== Transcriptional regulator, TetR family (PP_3527) in Pseudomonas putida ==

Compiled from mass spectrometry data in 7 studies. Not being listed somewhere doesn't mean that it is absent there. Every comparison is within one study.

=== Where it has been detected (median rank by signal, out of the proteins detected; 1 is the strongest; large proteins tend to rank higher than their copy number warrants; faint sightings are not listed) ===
* cultured cells; #1200 of 1900 (7 studies, 960 to 2000)

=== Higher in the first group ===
* CRISPRi PP_0368+PP_0528+PP_0812 vs control strain [Pseudomonas putida KT2440 CRISPRi strains engineered for isoprenol production]: 2.3-fold (n=3)
* CRISPRi PP_0368+PP_0812+PP_0814 vs control strain [Pseudomonas putida KT2440 CRISPRi strains engineered for isoprenol production]: 1.7-fold (n=3)
* CRISPRi PP_0814+PP_0815+PP_1506 vs control strain [Pseudomonas putida KT2440 CRISPRi strains engineered for isoprenol production]: 2.1-fold (n=3)